== Negative-mode lipid profile of the hypothalamus in 3-week-old C57BL/6NCrl mice ==

Hypothalami were dissected from PBS-perfused male and female C57BL/6NCrl mice at 3 weeks of age, around weaning. Lipids were taken into the organic phase of a methanol/MTBE extraction and measured by reversed-phase LC-MS in negative ion mode, which favours free fatty acids and acidic or ethanolamine phospholipids.

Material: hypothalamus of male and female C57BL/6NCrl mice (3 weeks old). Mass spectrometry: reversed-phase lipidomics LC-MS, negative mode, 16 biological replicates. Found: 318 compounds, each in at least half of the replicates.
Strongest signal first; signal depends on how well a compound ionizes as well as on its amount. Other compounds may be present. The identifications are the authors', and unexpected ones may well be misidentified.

1. FA 18:0
2. Arachidonic acid
3. PE 18:0_22:6
4. Cer 36:1;O2
5. PE 18:0_20:4
6. PI 18:0_20:4
7. PE P-40:6 or PE O-40:7
8. PS 18:0_22:6
9. PC 34:1
10. PE P-38:4 or PE O-38:5
11. PE O-38:6 or PE P-38:5
12. GlcCer 18:1;O2/24:1
13. PE 18:0_22:4
14. PE O-36:5 or PE P-36:4
15. PE O-38:5 or PE P-38:4
16. Docosahexaenoic acid
17. PE 18:1_20:4
18. PE P-34:1 or PE O-34:2
19. PE P-36:1 or PE O-36:2
20. PI 16:0_20:4
21. PE 18:0_18:1
22. PC 36:4
23. PE 16:0_18:1
24. Cer 38:1;O2
25. PE O-40:8 or PE P-40:7
26. PI 18:1_20:4
27. PE O-36:3 or PE P-36:2
28. PE P-36:2 or PE O-36:3
29. PE 18:1_18:1
30. PS 18:1_18:1
31. PS 18:0_18:1
32. PC 38:4
33. PE 18:1_22:6
34. PC 38:6
35. PS 18:0_20:4
36. PE O-40:6 or PE P-40:5
37. PI 16:0_18:1
38. PG 16:0_18:1
39. PS 22:4_22:6
40. PE O-38:2 or PE P-38:1
41. PC 36:2
42. Cer 42:2;O2
43. GlcCer 18:1;O2/22:0
44. FA 22:4
45. PE 18:0_22:5
46. PE O-18:0_22:4
47. PS 18:0_22:5
48. PC O-34:2
49. FA 20:1
50. FA 24:0
51. PE O-16:0_20:4
52. SM 36:2;O2
53. PI 18:0_22:4
54. PE O-38:3 or PE P-38:2
55. PE O-18:0_20:4
56. PE P-40:5 or PE O-40:6
57. PS 16:0_18:1
58. Linoleic acid
59. PC O-34:1
60. PE 16:0_22:4
61. PI 18:0_22:6
62. PE O-16:0_22:4
63. Cer 34:1;O2
64. PE O-34:1 or PE P-34:0
65. PC 34:2
66. SM 38:1;O2
67. Palmitoleic acid
68. SM 42:2;O2
69. PE O-40:7 or PE P-40:6
70. PE 18:1_22:4
71. PS 22:6_22:6
72. Behenic acid
73. PG 18:0_20:4
74. Dihomo-gamma-linolenic acid
75. OxPS 18:0_20:5+3O
76. Arachidic acid
77. PE O-42:5 or PE P-42:4
78. PE 18:0_20:1
79. PI 16:0_22:6
80. PE O-16:0_18:1
81. PE O-42:6 or PE P-42:5
82. PE O-38:1 or PE P-38:0
83. PG 16:0_16:0
84. FA 18:2
85. PE P-38:3 or PE O-38:4
86. PE 18:1_20:1
87. PE O-40:5 or PE P-40:4
88. Margaric acid
89. PE O-34:3 or PE P-34:2
90. PE O-42:7 or PE P-42:6
91. PE O-39:7 or PE P-39:6
92. PE O-36:1 or PE P-36:0
93. PE 20:3_20:4
94. Nervonic acid
95. PC 40:4
96. PS 18:0_20:3
97. PE 20:4_22:4
98. Erucic acid
99. PE O-40:2 or PE P-40:1
100. FA 9:0
101. Pentadecylic acid
102. PI 16:0_16:1
103. PE 18:0_24:4
104. LPC 18:0
105. PE O-40:3 or PE P-40:2
106. PG 22:6_22:6
107. PI 14:0_16:0
108. Capric acid
109. PE 20:1_20:4
110. PS 15:1_18:1
111. PE O-32:1 or PE P-32:0
112. PE O-18:0_18:1
113. PE 18:0_24:5
114. PE P-40:4 or PE O-40:5
115. PE O-40:9 or PE P-40:8
116. LPE 22:6
117. PC 38:2
118. PG 18:0_18:1
119. FA 20:3
120. GlcCer 38:1;O2
121. SM 40:1;O2
122. PE O-18:0_20:1
123. PS 18:0_20:1
124. OxPE 18:1_20:3+1O
125. PG 16:0_20:4
126. FA 22:5
127. PS 40:7
128. PE O-38:7 or PE P-38:6
129. PE O-38:4 or PE P-38:3
130. PC 38:3
131. PE O-36:2 or PE P-36:1
132. PE 17:0_22:6
133. PE 18:2_20:4
134. PE 16:0_16:0
135. PS 17:1_18:1
136. SM 36:0;O2
137. FA 20:2
138. LPE 20:4
139. Cerotic acid
140. FA 26:1
141. PG 18:1_18:1
142. PI 16:0_18:2
143. PE O-42:8 or PE P-42:7
144. PS 20:4_22:6
145. PS 22:0_18:1
146. PI 17:0_20:4
147. PI 16:0_20:1
148. Cer 34:2;O2
149. FA 24:4
150. PE O-32:2 or PE P-32:1
151. PE 17:1_20:4
152. PE O-18:0_16:0
153. PE O-39:5 or PE P-39:4
154. FA 23:0
155. PS O-19:0_18:1
156. PS 24:0_18:1
157. PS 18:1_20:1
158. PE O-37:5 or PE P-37:4
159. PI 16:0_16:0
160. LPI 18:0
161. FA 15:0
162. Cer 40:2;O2
163. GlcCer 34:2;O2
164. PI 20:1_20:4
165. EPA
166. PG 20:4_22:6
167. Cer 42:1;O2
168. PI 18:0_18:1
169. PI 18:0_18:2
170. PE O-36:4 or PE P-36:3
171. Cholesterol sulfate
172. PI O-18:0_20:4
173. PE 20:0_20:4
174. PC O-36:4
175. LPE 22:4
176. PG 18:1_20:4
177. PE 18:1_20:2 or PE 20:1_18:2
178. PS 18:1_20:3
179. PI 18:1_22:6
180. FA 17:1
181. PE 18:1_22:1
182. PI 16:0_20:5
183. PE O-40:4 or PE P-40:3
184. PG 17:0_18:1
185. PE 18:1_18:3
186. FA 19:0
187. PE O-18:0_20:0
188. PE O-36:6 or PE P-36:5
189. FA 11:0
190. PS O-18:1_22:6 or PS P-18:0_22:6
191. PE O-40:1 or PE P-40:0
192. PE 18:0_22:1
193. PS 22:5_22:6
194. PE O-16:0_20:0
195. PS 18:1_22:1
196. PE O-35:2 or PE P-35:1
197. PG 18:0_22:6
198. PI 18:2_20:4
199. PS 16:0_20:4
200. PE 16:0_16:1
201. PS 20:4_20:4
202. PE 22:6_24:6
203. PG 18:1_22:6
204. PE O-42:3 or PE P-42:2
205. PI 20:4_20:4
206. PS 17:0_18:1
207. PI O-18:1_20:4 or PI P-18:0_20:4
208. PE 24:0_18:1
209. PE O-42:2 or PE P-42:1
210. PE O-18:0_22:1
211. PE 34:3
212. PI O-16:0_20:4
213. PE 20:0_22:6
214. FA 21:0
215. FA 25:0
216. PI 16:0_20:3
217. PG 16:0_22:6
218. Cer 40:0;O2
219. PS 20:1_22:6
220. Linolenic acid
221. FA 24:5
222. FA 22:3
223. PG 20:4_20:4
224. PS 18:1_24:1
225. PE O-37:2 or PE P-37:1
226. FA 24:6
227. FA 19:1
228. PE 17:1_18:1
229. SM 42:3;O2
230. FA 36:4
231. PG 22:5_22:6
232. Montanic acid
233. PI 14:0_14:0
234. PC O-36:5
235. PS O-16:1_22:6 or PS P-16:0_22:6
236. PI 20:3_20:4
237. FA 24:2
238. PS 41:6
239. PE 18:1_24:1
240. PE O-37:7 or PE P-37:6
241. PE 36:0
242. FA 22:2
243. PE 19:0_20:4
244. FA 13:0
245. GM3 36:1;O2
246. GlcCer 41:1;O2
247. PI 20:4_22:6
248. PE 20:1_20:2 or PE 18:1_22:2
249. PI 19:0_20:4
250. PC O-36:2
251. Cer 32:1;O2
252. PE P-39:1 or PE O-39:2
253. Physeteric acid
254. PA 18:0_20:4
255. PE O-32:3 or PE P-32:2
256. Cer 34:0;O2
257. PG 22:4_22:6
258. PI 18:0_22:5
259. FAHFA 18:0/9:0 | seen in 8 of 16
260. PE O-18:0_22:0
261. PE O-17:0_22:6
262. PE O-42:4 or PE P-42:3
263. FA 36:0 | seen in 8 of 16
264. Cer 33:1;O2
265. PE 38:4
266. PE 34:2
267. FA 28:0 | seen in 9 of 16
268. LPI 20:4
269. FA 18:5
270. PE 18:0_20:0
271. PS O-16:0_22:6
272. PE 14:0_22:6
273. FAHFA 16:0/9:0 | seen in 10 of 16
274. PE O-33:2 or PE P-33:1
275. PI O-16:0_22:6
276. FAHFA 18:3/9:0
277. FA 32:0 | seen in 9 of 16
278. PG 18:1_18:2
279. LPS 18:0
280. FA 38:0 | seen in 8 of 16
281. LPS 22:6
282. PC O-38:5
283. FA 16:2
284. PI 36:3
285. PI 18:0_20:2
286. FA 16:3
287. PE O-38:8 or PE P-38:7
288. FA 15:1
289. FA 21:1
290. PE O-39:1 or PE P-39:0
291. PC O-38:4
292. PE O-16:0_16:1
293. PI 36:2
294. PI 16:0_20:0 | seen in 15 of 16
295. PI 17:0_22:6
296. PE O-22:2_22:4 or PE P-22:1_22:4
297. PA 16:0_20:4
298. FA 16:4
299. SM 37:1;O2
300. PE 38:2
301. LPG 22:6
302. LPI 16:0
303. PI 14:0_18:2
304. LPG 18:1
305. PG 16:0_17:0
306. SM 41:2
307. FAHFA 18:2/9:0
308. PG 16:1_18:1 | seen in 15 of 16
309. PE O-37:1 or PE P-37:0 | seen in 13 of 16
310. PI O-18:2_20:4 or PI P-18:1_20:4
311. FA 26:2 | seen in 11 of 16
312. LPE 22:5
313. FAHFA 9:0/9:0 | seen in 14 of 16
314. FAHFA 16:0/2:0 | seen in 13 of 16
315. PI 34:3 | seen in 14 of 16
316. Cer 40:1;O2 | seen in 13 of 16
317. FAHFA 18:0/2:0 | seen in 11 of 16
318. FA 18:4 | seen in 11 of 16

Stearic and arachidonic acid and phosphatidylethanolamines carrying 18:0 with 22:6 or 20:4 lead the list, consistent with the polyunsaturated membranes of neurons. Ether-linked (plasmalogen) PE species are plentiful. Signal ranks reflect ionisation as well as amount, so they cannot be compared directly across lipid classes.